Daphnia magna APZ42_013122 Alanine--glyoxylate aminotransferase [A0A162R2B2]

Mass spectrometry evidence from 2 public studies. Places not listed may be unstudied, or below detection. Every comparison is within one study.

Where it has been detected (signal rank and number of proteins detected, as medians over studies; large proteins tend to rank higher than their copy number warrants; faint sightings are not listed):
* whole body — no. 370 of 4400 (1 study)
* gut — no. 630 of 5000 (1 study)
* whole organism — no. 460 of 2300 (1 study)